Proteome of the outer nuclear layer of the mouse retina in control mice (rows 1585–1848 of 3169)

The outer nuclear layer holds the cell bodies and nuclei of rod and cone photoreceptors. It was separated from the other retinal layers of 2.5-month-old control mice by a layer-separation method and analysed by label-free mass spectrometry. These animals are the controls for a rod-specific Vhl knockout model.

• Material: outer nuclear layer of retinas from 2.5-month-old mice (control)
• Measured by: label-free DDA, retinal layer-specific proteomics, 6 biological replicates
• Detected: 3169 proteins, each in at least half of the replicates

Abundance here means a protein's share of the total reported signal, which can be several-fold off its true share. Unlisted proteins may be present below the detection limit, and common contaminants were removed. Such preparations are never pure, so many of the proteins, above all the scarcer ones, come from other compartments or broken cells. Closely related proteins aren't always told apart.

Rank,Gene,Protein id,Name,Share (ppm),Annotated in
1585,Tfrc,Q62351,Transferrin receptor protein 1,36,cell membrane and melanosome
1586,Scamp5,Q9JKD3,Secretory carrier-associated membrane protein 5,36,cell membrane and Golgi
1587,Ppp4r3a,Q6P2K6,Serine/threonine-protein phosphatase 4 regulatory subunit 3A,36,cytoplasm and cytoskeleton
1588,Lrp1,Q91ZX7,Prolow-density lipoprotein receptor-related protein 1,36,cell membrane and membrane
1589,Mylk,Q6PDN3,"Myosin light chain kinase, smooth muscle",36,cytoplasm and cell projection
1590,Tmed9,Q99KF1,Transmembrane emp24 domain-containing protein 9,35,endoplasmic reticulum and Golgi
1591,Ppp6r3,Q922D4,Serine/threonine-protein phosphatase 6 regulatory subunit 3,35,cytoplasm and nucleus
1592,Arf4,P61750,ADP-ribosylation factor 4,35,Golgi and membrane
1593,Ppp4r2,Q0VGB7,Serine/threonine-protein phosphatase 4 regulatory subunit 2,35,cytoplasm and cytoskeleton
1594,Vamp2,P63044,Vesicle-associated membrane protein 2,35,cytoplasmic vesicle and secretory vesicle
1595,Ndufa11,Q9D8B4,NADH dehydrogenase [ubiquinone] 1 alpha subcomplex subunit 11,35,mitochondrion
1596,Zfp37,P17141,Zinc finger protein 37,35,nucleus
1597,Lsm4,Q9QXA5,U6 snRNA-associated Sm-like protein LSm4,35,nucleus
1598,Samhd1,Q60710,Deoxynucleoside triphosphate triphosphohydrolase SAMHD1,35,nucleus and chromosome
1599,Kdsr,Q6GV12,3-ketodihydrosphingosine reductase,35,endoplasmic reticulum
1600,Ctnna2,Q61301,Catenin alpha-2,35,cell membrane and cytoplasm
1601,Rbm7,Q9CQT2,RNA-binding protein 7,35,nucleus and nucleoplasm
1602,Aifm1,Q9Z0X1,"Apoptosis-inducing factor 1, mitochondrial",35,mitochondrion and cytoplasm
1603,Stk39,Q9Z1W9,STE20/SPS1-related proline-alanine-rich protein kinase,35,cytoplasm and nucleus
1604,Eif6,O55135,Eukaryotic translation initiation factor 6,35,cytoplasm and nucleus
1605,Rae1,Q8C570,mRNA export factor,35,cytoplasm and nucleus
1606,Rdh11,Q9QYF1,Retinol dehydrogenase 11,34,endoplasmic reticulum
1607,Ppp2r2a,Q6P1F6,Serine/threonine-protein phosphatase 2A 55 kDa regulatory subunit B alpha isoform,34,
1608,Ctbp1,O88712,C-terminal-binding protein 1,34,cytoplasm and nucleus
1609,Golga2,Q921M4,Golgin subfamily A member 2,34,Golgi and endoplasmic reticulum
1610,Ssr4,Q62186,Translocon-associated protein subunit delta,34,endoplasmic reticulum
1611,Wdr48,Q8BH57,WD repeat-containing protein 48,34,nucleus and cytoplasm
1612,Mtor,Q9JLN9,Serine/threonine-protein kinase mTOR,34,lysosome and endoplasmic reticulum
1613,Plekha2,Q9ERS5,Pleckstrin homology domain-containing family A member 2,34,cytoplasm and cell membrane
1614,Adrm1,Q9JKV1,Proteasomal ubiquitin receptor ADRM1,34,cytoplasm and nucleus
1615,Cox7a2l,Q61387,"Cytochrome c oxidase subunit 7A2-like, mitochondrial",34,mitochondrion
1616,Neo1,P97798,Neogenin,34,cell membrane
1617,Thoc5,Q8BKT7,THO complex subunit 5 homolog,34,nucleus and cytoplasm
1618,Lzic,Q8K3C3,Protein LZIC,34,
1619,Trafd1,Q3UDK1,TRAF-type zinc finger domain-containing protein 1,34,
1620,Tomm70,Q9CZW5,Mitochondrial import receptor subunit TOM70,34,mitochondrion
1621,Mapre1,Q61166,Microtubule-associated protein RP/EB family member 1,34,cytoplasm and cytoskeleton
1622,Snu13,Q9D0T1,NHP2-like protein 1,34,nucleus and nucleolus
1623,Pepd,Q11136,Xaa-Pro dipeptidase,34,
1624,Pcmt1,P23506,Protein-L-isoaspartate(D-aspartate) O-methyltransferase,34,cytoplasm and cytosol
1625,Podxl,Q9R0M4,Podocalyxin,34,apical cell membrane and cell projection
1626,Slc14a1,Q8VHL0,Urea transporter 1,34,cell membrane and basolateral cell membrane
1627,Pde6c,Q91ZQ1,"Cone cGMP-specific 3',5'-cyclic phosphodiesterase subunit alpha'",33,cell membrane
1628,Opn1sw,P51491,Short-wave-sensitive opsin 1,33,cell membrane and photoreceptor inner segment
1629,Ddx18,Q8K363,ATP-dependent RNA helicase DDX18,33,nucleus and nucleolus
1630,Gdpd1,Q9CRY7,Lysophospholipase D GDPD1,33,cytoplasm and membrane
1631,Hsph1,Q61699,Heat shock protein 105 kDa,33,cytoplasm and nucleus
1632,D2hgdh,Q8CIM3,"D-2-hydroxyglutarate dehydrogenase, mitochondrial",33,mitochondrion
1633,Hirip3,Q8BLH7,HIRA-interacting protein 3,33,nucleus
1634,Cnga1,P29974,Cyclic nucleotide-gated channel alpha-1,33,cell membrane
1635,Hmox2,O70252,Heme oxygenase 2,33,microsome membrane and endoplasmic reticulum
1636,Emc8,O70378,ER membrane protein complex subunit 8,33,endoplasmic reticulum
1637,Crlf3,Q9Z2L7,Cytokine receptor-like factor 3,33,cytoplasm
1638,Plpbp,Q9Z2Y8,Pyridoxal phosphate homeostasis protein,33,
1639,Polb,Q8K409,DNA polymerase beta,33,nucleus and cytoplasm
1640,Phb1,P67778,Prohibitin 1,33,mitochondrion and nucleus
1641,Crybb2,P62696,Beta-crystallin B2,33,
1642,Slc25a10,Q9QZD8,Mitochondrial dicarboxylate carrier,33,mitochondrion
1643,Zc3h15,Q3TIV5,Zinc finger CCCH domain-containing protein 15,33,cytoplasm and nucleus
1644,Rpl36,P47964,Large ribosomal subunit protein eL36,32,cytoplasm and cytosol
1645,Cops7a,Q9CZ04,COP9 signalosome complex subunit 7a,32,cytoplasm and nucleus
1646,Ate1,Q9Z2A5,Arginyl-tRNA--protein transferase 1,32,nucleus and cytoplasm
1647,Ahctf1,Q8CJF7,Protein ELYS,32,chromosome and centromere
1648,Gtf2e1,Q9D0D5,General transcription factor IIE subunit 1,32,nucleus
1649,Atp5mf,P56135,"ATP synthase F(0) complex subunit f, mitochondrial",32,mitochondrion
1650,Srp68,Q8BMA6,Signal recognition particle subunit SRP68,32,cytoplasm and nucleus
1651,Pafah1b3,Q61205,Platelet-activating factor acetylhydrolase IB subunit alpha1,32,cytoplasm
1652,Snx12,O70493,Sorting nexin-12,32,membrane
1653,Tppp3,Q9CRB6,Tubulin polymerization-promoting protein family member 3,32,cytoplasm and cytoskeleton
1654,Ganc,Q8BVW0,Neutral alpha-glucosidase C,32,
1655,Ube2e1,P52482,Ubiquitin-conjugating enzyme E2 E1,32,nucleus
1656,Ufd1,P70362,Ubiquitin recognition factor in ER-associated degradation protein 1,32,nucleus and cytoplasm
1657,Sgta,Q8BJU0,Small glutamine-rich tetratricopeptide repeat-containing protein alpha,32,cytoplasm and nucleus
1658,Otud7b,B2RUR8,OTU domain-containing protein 7B,32,cytoplasm and nucleus
1659,Hsdl1,Q8BTX9,Inactive hydroxysteroid dehydrogenase-like protein 1,32,mitochondrion
1660,Dtd1,Q9DD18,D-aminoacyl-tRNA deacylase 1,32,nucleus and cytoplasm
1661,Kpna3,O35344,Importin subunit alpha-4,32,cytoplasm and nucleus
1662,Supt4h1a,P63271,Transcription elongation factor SPT4-A,32,nucleus
1663,Ssr1,Q9CY50,Translocon-associated protein subunit alpha,31,endoplasmic reticulum
1664,Dmxl2,Q8BPN8,DmX-like protein 2,31,cytoplasmic vesicle and secretory vesicle
1665,Stk35,Q80ZW0,Serine/threonine-protein kinase 35,31,nucleus and nucleolus
1666,Ndufa4,Q62425,Cytochrome c oxidase subunit NDUFA4,31,mitochondrion
1667,Tmem230,Q8CIB6,Transmembrane protein 230,31,membrane and cytoplasmic vesicle
1668,Ube2d2,P62838,Ubiquitin-conjugating enzyme E2 D2,31,
1669,Bcl2l13,P59017,Bcl-2-like protein 13,31,mitochondrion
1670,Akap8l,Q9R0L7,A-kinase anchor protein 8-like,31,nucleus and pml body
1671,Mlf2,Q99KX1,Myeloid leukemia factor 2,31,cytoplasm and nucleus
1672,Nipbl,Q6KCD5,Nipped-B-like protein,31,nucleus and chromosome
1673,Abhd12,Q99LR1,Lysophosphatidylserine lipase ABHD12,31,endoplasmic reticulum and mitochondrion
1674,Faf2,Q3TDN2,FAS-associated factor 2,31,cytoplasm and lipid droplet
1675,Tceal3,Q8R0A5,Transcription elongation factor A protein-like 3,31,nucleus
1676,Nup107,Q8BH74,Nuclear pore complex protein Nup107,30,nucleus and nuclear pore complex
1677,Leo1,Q5XJE5,RNA polymerase-associated protein LEO1,30,nucleus
1678,Cpne3,Q8BT60,Copine-3,30,nucleus and cytoplasm
1679,Cwf19l1,Q8CI33,CWF19-like protein 1,30,
1680,Ptpa,P58389,Serine/threonine-protein phosphatase 2A activator,30,cytoplasm and nucleus
1681,Ptbp1,P17225,Polypyrimidine tract-binding protein 1,30,nucleus
1682,Chordc1,Q9D1P4,Cysteine and histidine-rich domain-containing protein 1,30,
1683,Atp5f1e,P56382,"ATP synthase F(1) complex subunit epsilon, mitochondrial",30,mitochondrion
1684,Dynll2,Q9D0M5,"Dynein light chain 2, cytoplasmic",30,cytoplasm and cytoskeleton
1685,Cops8,Q8VBV7,COP9 signalosome complex subunit 8,30,cytoplasm and nucleus
1686,Vax2,Q9WTP9,Ventral anterior homeobox 2,30,nucleus
1687,Vps29,Q9QZ88,Vacuolar protein sorting-associated protein 29,30,cytoplasm and membrane
1688,Fundc2,Q9D6K8,FUN14 domain-containing protein 2,30,mitochondrion and nucleus
1689,Napa,Q9DB05,Alpha-soluble NSF attachment protein,30,cell membrane
1690,Cpox,P36552,"Oxygen-dependent coproporphyrinogen-III oxidase, mitochondrial",30,mitochondrion
1691,Atad1,Q9D5T0,Outer mitochondrial transmembrane helix translocase,29,mitochondrion and peroxisome
1692,Fam50a,Q9WV03,Protein FAM50A,29,nucleus
1693,Scgn,Q91WD9,Secretagogin,29,cytoplasm and secreted
1694,Ccdc9,Q8VC31,Coiled-coil domain-containing protein 9,29,
1695,Mogs,Q80UM7,Mannosyl-oligosaccharide glucosidase,29,endoplasmic reticulum
1696,Naa15,Q80UM3,"N-alpha-acetyltransferase 15, NatA auxiliary subunit",29,cytoplasm and nucleus
1697,Spcs2,Q9CYN2,Signal peptidase complex subunit 2,29,endoplasmic reticulum
1698,Lca5,Q80ST9,Lebercilin,29,cytoplasm and cytoskeleton
1699,Oxr1,Q4KMM3,Oxidation resistance protein 1,29,mitochondrion and nucleus
1700,Acox1,Q9R0H0,Peroxisomal acyl-coenzyme A oxidase 1,29,peroxisome
1701,Aldh6a1,Q9EQ20,"Methylmalonate-semialdehyde/malonate-semialdehyde dehydrogenase [acylating], mitochondrial",29,mitochondrion
1702,Rpf2,Q9JJ80,Ribosome production factor 2 homolog,29,nucleus and nucleolus
1703,Cox5b,P19536,"Cytochrome c oxidase subunit 5B, mitochondrial",29,mitochondrion
1704,Septin11,Q8C1B7,Septin-11,29,cytoplasm and cytoskeleton
1705,Edf1,Q9JMG1,Endothelial differentiation-related factor 1,29,cytoplasm and nucleus
1706,Eef1a2,P62631,Elongation factor 1-alpha 2,29,endoplasmic reticulum
1707,Sgip1,Q8VD37,SH3-containing GRB2-like protein 3-interacting protein 1,29,membrane and clathrin-coated pit
1708,Nsun2,Q1HFZ0,RNA cytosine C(5)-methyltransferase NSUN2,29,nucleus and nucleolus
1709,Slc27a4,Q91VE0,Long-chain fatty acid transport protein 4,29,endoplasmic reticulum
1710,Atp1b1,P14094,Sodium/potassium-transporting ATPase subunit beta-1,29,cell membrane and apical cell membrane
1711,Aamdc,Q8R0P4,Mth938 domain-containing protein,29,cytoplasm
1712,Fn3k,Q9ER35,Fructosamine-3-kinase,29,
1713,Dip2b,Q3UH60,Disco-interacting protein 2 homolog B,29,cell projection and dendrite
1714,Atox1,O08997,Copper transport protein ATOX1,28,
1715,Gpx1,P11352,Glutathione peroxidase 1,28,cytoplasm and mitochondrion
1716,Gk,Q64516,Glycerol kinase,28,mitochondrion and nucleus
1717,Coro1c,Q9WUM4,Coronin-1C,28,cell membrane and cell projection
1718,Cspg5,Q71M36,Chondroitin sulfate proteoglycan 5,28,cell membrane and synaptic cell membrane
1719,Syngr1,O55100,Synaptogyrin-1,28,cytoplasmic vesicle and secretory vesicle
1720,Fbxo22,Q78JE5,F-box only protein 22,28,cytoplasm and myofibril
1721,Polr2g,P62488,DNA-directed RNA polymerase II subunit RPB7,28,nucleus
1722,Polr2e,Q80UW8,"DNA-directed RNA polymerases I, II, and III subunit RPABC1",28,nucleus and nucleolus
1723,Snrpb,P27048,Small nuclear ribonucleoprotein-associated protein B,28,cytoplasm and cytosol
1724,Csnk2a2,O54833,Casein kinase II subunit alpha',28,nucleus and cytoplasm
1725,Abhd10,Q6PE15,"Palmitoyl-protein thioesterase ABHD10, mitochondrial",28,mitochondrion
1726,Acbd5,Q5XG73,Acyl-CoA-binding domain-containing protein 5,28,peroxisome
1727,Pard6b,Q9JK83,Partitioning defective 6 homolog beta,28,cytoplasm and cell membrane
1728,Thoc1,Q8R3N6,THO complex subunit 1,28,nucleus and nucleoplasm
1729,Cnp,P16330,"2',3'-cyclic-nucleotide 3'-phosphodiesterase",28,membrane and melanosome
1730,Stam,P70297,Signal transducing adapter molecule 1,28,cytoplasm and early endosome membrane
1731,Dsp,E9Q557,Desmoplakin,28,cell junction and desmosome
1732,Gnb2,P62880,Guanine nucleotide-binding protein G(I)/G(S)/G(T) subunit beta-2,27,cytoplasm and perinuclear region
1733,Prpf38b,Q80SY5,Pre-mRNA-splicing factor 38B,27,nucleus
1734,Znf638,Q61464,Zinc finger protein 638,27,nucleus
1735,Arf6,P62331,ADP-ribosylation factor 6,27,cytoplasm and cytosol
1736,Napb,P28663,Beta-soluble NSF attachment protein,27,membrane
1737,Heph,Q9Z0Z4,Hephaestin,27,basolateral cell membrane
1738,Dnmt3a,O88508,DNA (cytosine-5)-methyltransferase 3A,27,nucleus and chromosome
1739,Ppp2r5e,Q61151,Serine/threonine-protein phosphatase 2A 56 kDa regulatory subunit epsilon isoform,27,cytoplasm
1740,Mapt,P10637,Microtubule-associated protein tau,27,cytoplasm and cytosol
1741,Ash2l,Q91X20,Set1/Ash2 histone methyltransferase complex subunit ASH2,27,nucleus
1742,Fkbp1a,P26883,Peptidyl-prolyl cis-trans isomerase FKBP1A,27,cytoplasm and cytosol
1743,Opn1mw,O35599,Medium-wave-sensitive opsin 1,27,cell membrane
1744,Sipa1l1,Q8C0T5,Signal-induced proliferation-associated 1-like protein 1,27,cytoplasm and cytoskeleton
1745,Cherp,Q8CGZ0,Calcium homeostasis endoplasmic reticulum protein,27,cytoplasm and perinuclear region
1746,Nup62,Q63850,Nuclear pore glycoprotein p62,27,nucleus and nuclear pore complex
1747,Ddi2,A2ADY9,Protein DDI1 homolog 2,27,cytoplasm and cytosol
1748,Eif3l,Q8QZY1,Eukaryotic translation initiation factor 3 subunit L,27,cytoplasm
1749,Vat1,Q62465,Synaptic vesicle membrane protein VAT-1 homolog,27,cytoplasm and mitochondrion
1750,Htra2,Q9JIY5,"Serine protease HTRA2, mitochondrial",27,mitochondrion
1751,Nbea,Q9EPN1,Neurobeachin,27,membrane and endomembrane system
1752,Aldh2,P47738,"Aldehyde dehydrogenase, mitochondrial",27,mitochondrion
1753,Aldh4a1,Q8CHT0,"Delta-1-pyrroline-5-carboxylate dehydrogenase, mitochondrial",27,mitochondrion
1754,Nfya,P23708,Nuclear transcription factor Y subunit alpha,27,nucleus
1755,Fbxo2,Q80UW2,F-box only protein 2,27,cytoplasm and microsome membrane
1756,Wasf3,Q8VHI6,Actin-binding protein WASF3,27,cytoplasm and cytoskeleton
1757,Nfyb,P63139,Nuclear transcription factor Y subunit beta,27,nucleus
1758,Bbs9,Q811G0,Protein PTHB1,27,cell projection and cilium membrane
1759,Zcchc8,Q9CYA6,Zinc finger CCHC domain-containing protein 8,27,nucleus and nucleoplasm
1760,Palm,Q9Z0P4,Paralemmin-1,26,cell membrane and cell projection
1761,Mettl16,Q9CQG2,RNA N(6)-adenosine-methyltransferase METTL16,26,nucleus and cytoplasm
1762,Xrcc6,P23475,X-ray repair cross-complementing protein 6,26,nucleus and chromosome
1763,Ints3,Q7TPD0,Integrator complex subunit 3,26,nucleus and cytoplasm
1764,Ndufs7,Q9DC70,"NADH dehydrogenase [ubiquinone] iron-sulfur protein 7, mitochondrial",26,mitochondrion
1765,Mapda,Q80SY6,N6-Methyl-AMP deaminase,26,
1766,Pin4,Q9CWW6,Peptidyl-prolyl cis-trans isomerase NIMA-interacting 4,26,nucleus and nucleolus
1767,Paip1,Q8VE62,Polyadenylate-binding protein-interacting protein 1,26,cytoplasm
1768,Zfp91,Q62511,E3 ubiquitin-protein ligase ZFP91,26,nucleus
1769,Thoc6,Q5U4D9,THO complex subunit 6 homolog,26,nucleus
1770,Igsf11,P0C673,Immunoglobulin superfamily member 11,26,cell membrane
1771,Pitpnb,P53811,Phosphatidylinositol transfer protein beta isoform,26,Golgi and endoplasmic reticulum
1772,Aldh1a7,O35945,"Aldehyde dehydrogenase, cytosolic 1",26,cytoplasm
1773,Seh1l,Q8R2U0,Nucleoporin SEH1,26,chromosome and centromere
1774,Cd47,Q61735,Leukocyte surface antigen CD47,26,cell membrane
1775,Uhrf2,Q7TMI3,E3 ubiquitin-protein ligase UHRF2,26,nucleus and chromosome
1776,Atrx,Q61687,Transcriptional regulator ATRX,26,nucleus and chromosome
1777,Prkacb,P68181,cAMP-dependent protein kinase catalytic subunit beta,26,cytoplasm and cell membrane
1778,Plekhf2,Q91WB4,Pleckstrin homology domain-containing family F member 2,26,early endosome membrane and endoplasmic reticulum
1779,Rab5c,P35278,Ras-related protein Rab-5C,26,cell membrane and early endosome membrane
1780,Dtymk,P97930,Thymidylate kinase,26,
1781,Actbl2,Q8BFZ3,Beta-actin-like protein 2,26,cytoplasm and cytoskeleton
1782,Osgep,Q8BWU5,tRNA N6-adenosine threonylcarbamoyltransferase,26,cytoplasm and nucleus
1783,Ebna1bp2,Q9D903,Probable rRNA-processing protein EBP2,26,nucleus and nucleolus
1784,Brix1,Q9DCA5,Ribosome biogenesis protein BRX1 homolog,26,nucleus and nucleolus
1785,Cetn2,Q9R1K9,Centrin-2,26,cytoplasm and cytoskeleton
1786,Znf24,Q91VN1,Zinc finger protein 24,26,nucleus
1787,Clic4,Q9QYB1,Chloride intracellular channel protein 4,26,cytoplasm and cytoskeleton
1788,Ric8b,Q80XE1,Chaperone Ric-8B,26,cytoplasm and cell cortex
1789,Nudcd1,Q6PIP5,NudC domain-containing protein 1,25,cytoplasm and nucleus
1790,Zranb2,Q9R020,Zinc finger Ran-binding domain-containing protein 2,25,nucleus
1791,Psmg1,Q9JK23,Proteasome assembly chaperone 1,25,cytoplasm and endoplasmic reticulum
1792,Lypla2,Q9WTL7,Acyl-protein thioesterase 2,25,cytoplasm
1793,Naga,Q9QWR8,Alpha-N-acetylgalactosaminidase,25,lysosome
1794,Emc7,Q9EP72,Endoplasmic reticulum membrane protein complex subunit 7,25,endoplasmic reticulum
1795,Prpf38a,Q4FK66,Pre-mRNA-splicing factor 38A,25,nucleus
1796,Slc25a35,Q5SWT3,Solute carrier family 25 member 35,25,mitochondrion
1797,Elp2,Q91WG4,Elongator complex protein 2,25,cytoplasm and nucleus
1798,Amacr,O09174,Alpha-methylacyl-CoA racemase,25,peroxisome and mitochondrion
1799,Cul2,Q9D4H8,Cullin-2,25,nucleus
1800,Slc4a7,Q8BTY2,Sodium bicarbonate cotransporter 3,25,basolateral cell membrane and apical cell membrane
1801,Ube2i,P63280,SUMO-conjugating enzyme UBC9,25,nucleus and cytoplasm
1802,Fam162a,Q9D6U8,Protein FAM162A,25,mitochondrion
1803,Acsl3,Q9CZW4,Fatty acid CoA ligase Acsl3,25,mitochondrion and peroxisome
1804,Fabp5,Q05816,Fatty acid-binding protein 5,25,cytoplasm and nucleus
1805,Uqcrb,Q9D855,Cytochrome b-c1 complex subunit 7,25,mitochondrion
1806,Osbp2,Q5QNQ6,Oxysterol-binding protein 2,25,membrane and cytoplasmic vesicle
1807,Mbd2,Q9Z2E1,Methyl-CpG-binding domain protein 2,25,nucleus and chromosome
1808,Drg2,Q9QXB9,Developmentally-regulated GTP-binding protein 2,25,nucleus and cytoplasm
1809,Ppwd1,Q8CEC6,Peptidylprolyl isomerase domain and WD repeat-containing protein 1,25,nucleus
1810,Rab8a,P55258,Ras-related protein Rab-8A,25,cell membrane and Golgi
1811,Cisd1,Q91WS0,CDGSH iron-sulfur domain-containing protein 1,25,mitochondrion
1812,Wdr77,Q99J09,Methylosome protein WDR77,25,nucleus and cytoplasm
1813,Sec61a1,P61620,Protein transport protein Sec61 subunit alpha isoform 1,25,endoplasmic reticulum
1814,Plpp3,Q99JY8,Phospholipid phosphatase 3,25,cell membrane and basolateral cell membrane
1815,Eif3f,Q9DCH4,Eukaryotic translation initiation factor 3 subunit F,25,cytoplasm
1816,Acp1,Q9D358,Low molecular weight phosphotyrosine protein phosphatase,25,cytoplasm
1817,Rps6ka5,Q8C050,Ribosomal protein S6 kinase alpha-5,25,nucleus
1818,Mmab,Q9D273,Corrinoid adenosyltransferase MMAB,25,mitochondrion
1819,Src,P05480,Proto-oncogene tyrosine-protein kinase Src,25,cell membrane and mitochondrion
1820,Sec63,Q8VHE0,Translocation protein SEC63 homolog,25,endoplasmic reticulum
1821,Surf4,Q64310,Surfeit locus protein 4,25,endoplasmic reticulum and Golgi
1822,Gnpda2,Q9CRC9,Glucosamine-6-phosphate deaminase 2,25,cytoplasm
1823,Hacd2,Q9D3B1,Very-long-chain (3R)-3-hydroxyacyl-CoA dehydratase 2,25,endoplasmic reticulum
1824,Guca1b,Q8VBV8,Guanylyl cyclase-activating protein 2,25,cell membrane and photoreceptor inner segment
1825,Rheb,Q921J2,GTP-binding protein Rheb,25,endomembrane system and lysosome
1826,Get4,Q9D1H7,Golgi to ER traffic protein 4 homolog,24,cytoplasm and cytosol
1827,Eif3m,Q99JX4,Eukaryotic translation initiation factor 3 subunit M,24,cytoplasm
1828,Ptgr2,Q8VDQ1,Prostaglandin reductase 2,24,cytoplasm
1829,Lrpprc,Q6PB66,"Leucine-rich PPR motif-containing protein, mitochondrial",24,mitochondrion and nucleus
1830,Mpdu1,Q9R0Q9,Mannose-P-dolichol utilization defect 1 protein,24,membrane
1831,Chtop,Q9CY57,Chromatin target of PRMT1 protein,24,nucleus and nucleolus
1832,Nfasc,Q810U3,Neurofascin,24,cell membrane
1833,Fscn2,Q32M02,Fascin-2,24,cytoplasm and cytoskeleton
1834,Camk1d,Q8BW96,Calcium/calmodulin-dependent protein kinase type 1D,24,cytoplasm and nucleus
1835,Bcap31,Q61335,B-cell receptor-associated protein 31,24,endoplasmic reticulum
1836,Q3TQI7,Q3TQI7,Splicing factor C9orf78 homolog,24,nucleus and chromosome
1837,Hsd17b10,O08756,3-hydroxyacyl-CoA dehydrogenase type-2,24,mitochondrion
1838,Gabarapl2,P60521,Gamma-aminobutyric acid receptor-associated protein-like 2,24,cytoplasmic vesicle and autophagosome
1839,Cdk5,P49615,Cyclin-dependent kinase 5,24,nucleus and cytoplasm
1840,Tigar,Q8BZA9,"Fructose-2,6-bisphosphatase TIGAR",24,cytoplasm and nucleus
1841,Acot11,Q8VHQ9,Acyl-coenzyme A thioesterase 11,24,mitochondrion and cytoplasm
1842,Strn3,Q9ERG2,Striatin-3,24,cytoplasm and membrane
1843,Cenpv,Q9CXS4,Centromere protein V,24,chromosome and centromere
1844,Trap1,Q9CQN1,"Heat shock protein 75 kDa, mitochondrial",24,mitochondrion
1845,Rbm12,Q8R4X3,RNA-binding protein 12,24,nucleus
1846,Coro2b,Q8BH44,Coronin-2B,24,cytoplasm and cytoskeleton
1847,Exosc5,Q9CRA8,Exosome complex component RRP46,24,nucleus and nucleolus
1848,Ndufs6,P52503,"NADH dehydrogenase [ubiquinone] iron-sulfur protein 6, mitochondrial",24,mitochondrion